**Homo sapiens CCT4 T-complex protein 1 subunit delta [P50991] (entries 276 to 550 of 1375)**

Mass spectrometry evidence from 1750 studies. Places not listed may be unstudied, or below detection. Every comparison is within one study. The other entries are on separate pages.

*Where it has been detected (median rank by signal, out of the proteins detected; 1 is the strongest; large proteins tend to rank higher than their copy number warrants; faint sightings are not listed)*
* T47D cells  #160 of 4300 (8 studies, middle half 150 to 200)
* medulloblastoma  #220 of 7700 (2 studies, 200 to 230)
* CHLA-266 cells  #130 of 2700 (1 study)
* SEM cells  #220 of 8100 (1 study)
* HFE cells  #100 of 1700 (1 study)
* cerebral organoids  #180 of 5400 (9 studies, middle half 150 to 200)
* T24 cells  #170 of 4400 (4 studies, 85 to 500)
* MRC-5 cells (Homo sapiens with Simian adenovirus Y25 with Severe acute respiratory syndrome coronavirus 2)  #190 of 5900 (1 study)
* P12-ICHIKAWA cells  #150 of 3300 (1 study)
* olfactory neuroepithelial cells  #140 of 2900 (1 study)
* SNU-C5 cells  #230 of 8000 (1 study)
* SK-N-SH cells  #150 of 3300 (1 study)
* MDA-MB-231 cells  #160 of 4100 (40 studies, middle half 120 to 210)
* myospheres  #130 of 2500 (1 study)
* A375R cells  #190 of 5600 (1 study)
* iPSC-derived retinal pigment epithelium  #220 of 7600 (1 study)
* SH-SY5Y cells  #220 of 7100 (16 studies, middle half 120 to 240)
* QH cells  #150 of 3500 (1 study)
* Huh7 xenograft tumor (Homo sapiens with Mus musculus)  #170 of 4400 (1 study)
* RMG-1 cells  #130 of 2500 (1 study)
* 786-O cells  #100 of 1600 (3 studies, 38 to 180)
* A-498 cells  #190 of 5300 (2 studies, 170 to 210)
* mesangial cells  #210 of 6800 (1 study)
* CD4+CCR6+ T cells  #180 of 5000 (1 study)
* AC16 cells  #210 of 6500 (2 studies, 99 to 320)
* ACHN cells  #150 of 3400 (1 study)
* SW48 cells  #150 of 3400 (1 study)
* 2102Ep cells  #150 of 3200 (1 study)
* Mono-Mac-6 cells  #200 of 6000 (1 study)
* PEER cells  #150 of 3400 (1 study)
* HSMM-C3 cells  #170 of 4100 (1 study)
* SK-N-BE(2) cells  #210 of 6600 (2 studies, 99 to 320)
* MOLT-16 cells  #150 of 3400 (1 study)
* PANC-1 and stellate cell co-culture  #120 of 2200 (1 study)
* nasal epithelium ALI culture  #170 of 4300 (1 study)
* hematopoietic stem cells  #160 of 3500 (1 study)
* ES-2 cells  #180 of 4800 (1 study)
* 22Rv1 cells  #190 of 5100 (9 studies, middle half 120 to 240)
* ovarian clear cell carcinoma cells  #210 of 6100 (1 study)
* HFE145 cells  #130 of 2400 (1 study)
* JSQ-3 cells  #150 of 3300 (1 study)
* nasal epithelium ALI culture (Homo sapiens with Severe acute respiratory syndrome coronavirus 2)  #180 of 4300 (1 study)
* hippocampal graft (Homo sapiens with Mus musculus)  #230 of 7600 (1 study)
* SUIT-2 cells  #130 of 2300 (2 studies, 98 to 160)
* tumor-associated macrophages  #180 of 4700 (2 studies, 90 to 280)
* ACH-3P cells  #140 of 2600 (1 study)
* medulloblastoma tumor  #240 of 8300 (1 study)
* MCF7 cells  #170 of 4100 (38 studies, middle half 140 to 220)
* RH36 cells  #180 of 4300 (1 study)
* RC-K8 cells  #240 of 7800 (1 study)
* neuroepithelial stem cells  #150 of 3200 (1 study)
* HUVEC  #210 of 6000 (7 studies, 110 to 340)
* Huh7 cells (Homo sapiens with MERS coronavirus)  #220 of 6900 (1 study)
* 451Lu cells  #170 of 4000 (1 study)
* OE19 cells  #160 of 3200 (1 study)
* UMRC-2 cells  #130 of 2400 (1 study)
* HFFF-TERT fibroblasts (Homo sapiens with human cytomegalovirus)  #210 of 5800 (1 study)
* osteoblasts  #230 of 7100 (1 study)
* PNT1A cells  #200 of 5300 (1 study)
* SUP-T1 cells  #140 of 2700 (2 studies, 110 to 180)
* HT-29 cells  #230 of 7100 (6 studies, 120 to 410)
* astrocytes  #180 of 4000 (3 studies, 130 to 220)
* pericytes (Homo sapiens with Human immunodeficiency virus 1 with Severe acute respiratory syndrome coronavirus 2)  #220 of 6500 (1 study)
* H4 cells  #200 of 5100 (1 study)
* T cells  #170 of 3700 (7 studies, 66 to 300)
* T2 cells  #190 of 4700 (1 study)
* THP-1 macrophages  #180 of 4000 (10 studies, middle half 150 to 250)
* imBMEP-A cells  #170 of 3500 (1 study)
* BxPC-3 cells  #150 of 2800 (4 studies, 130 to 180)
* patient-derived glioblastoma cells  #180 of 4100 (1 study)
* breast cell lines  #140 of 2300 (1 study)
* bone marrow leukemic blasts  #130 of 2200 (1 study)
* bone marrow mesenchymal stem cells  #180 of 4000 (3 studies, 130 to 490)
* RPE1 cells  #160 of 3000 (6 studies, 110 to 220)
* NT2 cells  #220 of 6100 (2 studies, 180 to 270)
* MO3.13 cells  #120 of 1800 (4 studies, 76 to 160)
* myoblasts  #150 of 2700 (2 studies, 130 to 170)
* KM12 cells  #210 of 5500 (2 studies, 160 to 260)
* iPSC-derived myoblasts  #220 of 5700 (1 study)
* BJ-5ta cells  #230 of 6400 (1 study)
* H226 cells  #160 of 3100 (1 study)
* prostate tumor xenograft  #110 of 1500 (1 study)
* CCRF-CEM cells  #180 of 3600 (1 study)
* SK-N-SH cells (Homo sapiens with Japanese encephalitis virus)  #160 of 3200 (1 study)
* HCC1937 cells  #180 of 4100 (1 study)
* KM12L4a cells  #220 of 5600 (1 study)
* Caki-2 cells  #130 of 2100 (2 studies, 110 to 150)
* ECRF24 cells  #170 of 3300 (1 study)
* HepG2 cells  #220 of 5800 (21 studies, middle half 150 to 260)
* SK-N-SH cells (Homo sapiens with West Nile virus)  #170 of 3200 (1 study)
* MCF7 and T47D cells  #250 of 7400 (1 study)
* decidua  #130 of 1900 (1 study)
* glioma stem cells  #250 of 7000 (3 studies, 160 to 260)
* VM-Cub-1 cells  #150 of 2400 (1 study)
* ovarian carcinoma  #200 of 4400 (1 study)
* dermal microvascular endothelial cells  #240 of 6700 (2 studies, 150 to 330)
* pericytes (Homo sapiens with Severe acute respiratory syndrome coronavirus 2)  #240 of 6500 (1 study)
* ALL-SIL cells  #170 of 3300 (1 study)
* RPTEC/TERT1 cells  #170 of 3300 (2 studies, 160 to 180)
* U-87 MG cells  #220 of 5200 (4 studies, 140 to 280)
* cancer cell lines  #250 of 6900 (2 studies, 160 to 340)
* CD8+ CAR-T cells  #240 of 6400 (1 study)
* Caki-1 cells  #140 of 2200 (3 studies, 70 to 340)
* limbal epithelial stem cells  #190 of 4100 (1 study)
* AC16 cells (Homo sapiens with Severe acute respiratory syndrome coronavirus 2)  #200 of 4400 (1 study)
* cholangiocytes  #260 of 7500 (1 study)
* AML cells  #230 of 5800 (4 studies, 180 to 720)
* fibroblasts (Homo sapiens with Murine respirovirus)  #260 of 7300 (1 study)
* HGEK-16 gingival keratinocytes (Homo sapiens with Aggregatibacter aphrophilus with Aggregatibacter actinomycetemcomitans)  #180 of 3300 (1 study)
* patient-derived tumoroids  #250 of 6600 (1 study)
* blastocyst  #230 of 5800 (1 study)
* embryonic stem cells  #260 of 7100 (6 studies, 130 to 820)
* keratinocytes  #200 of 4100 (6 studies, 97 to 400)
* umbilical vein endothelial cells  #200 of 4100 (6 studies, 120 to 300)
* peripheral blood leukemia cells  #240 of 5600 (3 studies, 200 to 300)
* myoblasts (Homo sapiens with Zika virus)  #180 of 3300 (1 study)
* C-33 A cells  #120 of 1400 (1 study)
* MUTZ-3 cells  #200 of 4200 (1 study)
* entorhinal cortex  #220 of 4800 (1 study)
* premotor cortex  #190 of 3700 (1 study)
* MEL202 R625G-DEG cells  #280 of 7900 (1 study)
* activated CD4+ T cells  #190 of 3400 (1 study)
* HK-2 cells (Homo sapiens with Severe acute respiratory syndrome coronavirus 2)  #210 of 4300 (1 study)
* THP-1 cells (Homo sapiens with Mycobacterium marinum)  #180 of 3100 (1 study)
* MM.1S cells  #240 of 5600 (8 studies, middle half 190 to 320)
* HEL cells  #240 of 5500 (1 study)
* bone marrow stromal stem cells  #200 of 3700 (1 study)
* HD-MB03 cells  #210 of 4300 (2 studies, 210 to 220)
* ovarian tumor  #280 of 7300 (3 studies, 220 to 490)
* acute myeloid leukemia cells  #210 of 4300 (1 study)
* Calu-3 cells  #280 of 7400 (2 studies, 200 to 360)
* RERF-LC-KJ cells  #180 of 3300 (1 study)
* coronary artery endothelial cells  #200 of 3900 (4 studies, 140 to 270)
* BPH1 cells  #130 of 1600 (1 study)
* CD4+ CAR-T cells  #230 of 5100 (1 study)
* bladder cancer cell lines  #230 of 4900 (1 study)
* neurons  #250 of 5800 (1 study)
* mobilized peripheral blood CD34+ cells  #300 of 8300 (1 study)
* AsPC-1 cells  #210 of 4000 (3 studies, 110 to 240)
* RPMI-8226 cells  #230 of 4900 (3 studies, 170 to 240)
* BT-20 cells  #250 of 6000 (2 studies, 160 to 350)
* Panc 10.05 cells  #240 of 5500 (1 study)
* Burkitt lymphoma tumor  #230 of 4900 (1 study)
* pancreatic β-like cell spheroids  #160 of 2400 (1 study)
* hepatic stellate cells  #260 of 6400 (1 study)
* chronic lymphocytic leukemia cells  #200 of 3800 (3 studies, 150 to 560)
* LOUCY cells  #200 of 3600 (1 study)
* cortical neurons  #160 of 2200 (1 study)
* Hs 578T cells  #250 of 5600 (2 studies, 200 to 310)
* dental pulp stem cells  #220 of 4400 (1 study)
* valve interstitial cells  #290 of 7600 (1 study)
* brainstem organoids  #180 of 3000 (1 study)
* LNCaP cells  #240 of 5000 (8 studies, middle half 210 to 370)
* MAST109 cells  #320 of 8700 (1 study)
* A2780 cells  #260 of 6100 (4 studies, 180 to 440)
* H1944 cells  #180 of 2700 (1 study)
* fibroblasts  #260 of 5700 (6 studies, 220 to 350)
* epidermis of skin equivalent  #210 of 3700 (1 study)
* CD34+ bone marrow cells  #220 of 4100 (1 study)
* cultured adipocytes  #270 of 6000 (1 study)
* pancreatic ductal adenocarcinoma cells  #130 of 1400 (1 study)
* pluripotent stem cells  #260 of 5600 (1 study)
* Purkinje cells  #200 of 3400 (1 study)
* RD cells (Homo sapiens with Enterovirus A71)  #180 of 2600 (1 study)
* leukemic stem/progenitor cells  #310 of 7800 (1 study)
* Mast97 cells  #330 of 8700 (1 study)
* astrocytes (Homo sapiens with Severe acute respiratory syndrome coronavirus 2)  #260 of 5600 (1 study)
* JHOC-5 cells  #290 of 6900 (2 studies, 280 to 300)
* CD3+ T cells  #200 of 3100 (1 study)
* mesenchymal stem cells  #240 of 4800 (4 studies, 130 to 390)
* double-positive cells  #270 of 5800 (1 study)
* aortic endothelial cells  #280 of 6100 (2 studies, 190 to 360)
* 143B cells  #240 of 4500 (1 study)
* UPMD2 cells  #200 of 3200 (1 study)
* H460 cells  #250 of 4800 (2 studies, 100 to 390)
* prostate cancer cells  #240 of 4500 (4 studies, 120 to 810)
* jejunal enteroids  #300 of 6700 (1 study)
* HPAF-II cells  #190 of 2700 (3 studies, 160 to 210)
* SK-MEL-239 cells  #250 of 4700 (1 study)
* Hs 766T cells  #180 of 2400 (2 studies, 150 to 210)
* HGEK-16 gingival keratinocytes (Homo sapiens with Aggregatibacter actinomycetemcomitans)  #210 of 3300 (1 study)
* brain endothelial cells  #340 of 8500 (1 study)
* HaCaT cells (Homo sapiens with Human alphaherpesvirus 1)  #280 of 5800 (1 study)
* frontal lobe  #200 of 3000 (1 study)
* conventional CD4+ T cells  #200 of 3000 (1 study)
* brain organoids (Homo sapiens with Oropouche virus)  #270 of 5200 (1 study)
* neural stem cell spheroids  #190 of 2600 (1 study)
* IGROV1 cells  #270 of 5200 (1 study)
* MRC-5 cells  #220 of 3500 (3 studies, 160 to 460)
* ventricular zone  #190 of 2600 (1 study)
* A549-ACE2 cells (Homo sapiens with Severe acute respiratory syndrome-related coronavirus)  #280 of 5700 (1 study)
* hCMEC/D3 cells  #280 of 5500 (2 studies, 260 to 300)
* LGG275 astrocytoma cells  #270 of 5300 (1 study)
* internal thoracic artery endothelial cells  #210 of 3000 (1 study)
* CA1 region of hippocampus  #270 of 5300 (1 study)
* skin-derived mast cells  #240 of 4100 (1 study)
* skin organoid epidermis  #320 of 7100 (1 study)
* NIH:OVCAR-3 cells  #260 of 4900 (1 study)
* BT40 cells  #260 of 4600 (1 study)
* KMS-34 cells  #260 of 4700 (1 study)
* PL45 cells  #190 of 2500 (1 study)
* A549 cells (Homo sapiens with Severe acute respiratory syndrome coronavirus 2)  #240 of 4100 (4 studies, 100 to 370)
* podocytes  #200 of 2700 (2 studies, 150 to 250)
* HPDE cells  #190 of 2500 (1 study)
* perirhinal cortex  #270 of 4900 (1 study)
* HCA2 fibroblasts  #170 of 2000 (1 study)
* HSB-2 cells  #220 of 3300 (1 study)
* skin fibroblasts  #240 of 3900 (10 studies, middle half 230 to 330)
* triple-negative breast cancer cells  #180 of 2300 (1 study)
* HFFF2 cells  #310 of 6700 (1 study)
* CD8+ T cell clones  #200 of 2800 (1 study)
* regulatory T cells  #210 of 3100 (1 study)
* iPSC-derived cardiomyocytes  #260 of 4600 (8 studies, middle half 220 to 350)
* sperm  #200 of 2600 (9 studies, middle half 100 to 240)
* D283 Med cells  #380 of 9600 (1 study)
* OVCAR-8 cells  #300 of 6000 (3 studies, 200 to 460)
* VL-17A cells  #300 of 6100 (1 study)
* colorectal tumor  #250 of 4000 (5 studies, 230 to 660)
* bone marrow stromal cells  #210 of 2800 (2 studies, 200 to 210)
* SGBS preadipocytes  #200 of 2600 (1 study)
* stem cell-derived cerebral organoids  #290 of 5600 (1 study)
* SCC61 cells  #220 of 3300 (1 study)
* small airway  #200 of 2600 (1 study)
* BE(2)-C cells  #290 of 5400 (2 studies, 280 to 300)
* pancreas  #270 of 4500 (5 studies, 260 to 1300)
* BJ fibroblasts  #200 of 2500 (1 study)
* blood platelets  #200 of 2600 (4 studies, 190 to 300)
* NCI-H929 cells  #360 of 8500 (1 study)
* Tig120 fibroblasts  #230 of 3500 (1 study)
* HBLAK cells  #200 of 2400 (1 study)
* tumor  #310 of 6200 (1 study)
* neuroblastoma cells  #160 of 1600 (3 studies, 110 to 320)
* HEK293T cells (Homo sapiens with Human immunodeficiency virus 2)  #110 of 820 (1 study)
* N/TERT-1 keratinocytes  #330 of 6900 (1 study)
* skeletal muscle myotubes  #230 of 3400 (2 studies, 140 to 330)
* iPSC-derived podocytes  #230 of 3400 (1 study)
* glioblastoma  #240 of 3400 (8 studies, middle half 160 to 320)
* differentiated neurons  #230 of 3200 (1 study)
* T-ALL cells  #280 of 4800 (2 studies, 160 to 400)
* urothelial tumor cells  #250 of 3700 (1 study)
* HMEC-1 cells  #230 of 3300 (1 study)
* H1688 cells  #190 of 2200 (1 study)
* NUGC-4 cells  #200 of 2300 (1 study)
* HK-2 cells  #280 of 4600 (2 studies, 190 to 360)
* dentate gyrus  #280 of 4900 (1 study)
* intestinal organoid monolayers (Homo sapiens with microbial community)  #320 of 6300 (1 study)
* KGN cells  #260 of 4100 (3 studies, 230 to 380)
* AMO-1 cells  #260 of 3900 (2 studies, 120 to 390)
* astrocytes (Homo sapiens with Human immunodeficiency virus 1 with Severe acute respiratory syndrome coronavirus 2)  #310 of 5600 (1 study)
* MCF7-TR cells  #150 of 1300 (1 study)
* ARPE-19 cells  #340 of 6600 (2 studies, 270 to 410)
* honeycomb cyst airway  #250 of 3500 (1 study)
* colon organoids  #240 of 3300 (3 studies, 210 to 320)
* synovial membrane  #350 of 7000 (1 study)
* HCC38 cells  #130 of 960 (1 study)
* HGEK-16 gingival keratinocytes  #230 of 3100 (1 study)
* iPSC-derived midbrain progenitor cells  #340 of 6700 (1 study)
* induced regulatory T cells  #250 of 3500 (1 study)
* HGEK-16 gingival keratinocytes (Homo sapiens with Aggregatibacter aphrophilus)  #240 of 3300 (1 study)
* LN-18 cells  #200 of 2300 (1 study)
* iPSC-derived astrocytes  #350 of 6800 (4 studies, 220 to 1000)
* cardiac endothelial cells  #390 of 8400 (1 study)
* lung tumor  #290 of 4700 (5 studies, 270 to 540)
* melanoma  #360 of 7300 (3 studies, 94 to 720)
* iPSC-derived endothelial cells  #350 of 6700 (1 study)
* SNU-475 cells  #140 of 1000 (1 study)
* adrenal gland  #340 of 6300 (3 studies, 320 to 490)
* RCC4 cells  #340 of 6300 (1 study)
* cancer-associated fibroblasts  #350 of 6700 (2 studies, 300 to 400)
* HPAC cells  #210 of 2400 (3 studies, 180 to 280)
* peripheral blood leukocytes  #270 of 4100 (1 study)
* iPSC-derived midbrain dopaminergic neurons  #350 of 6800 (2 studies, 310 to 390)
* platelets  #240 of 3100 (7 studies, 110 to 380)
* CD4+ T cells  #310 of 5200 (4 studies, 100 to 1400)
* OVSAHO cells  #300 of 5000 (1 study)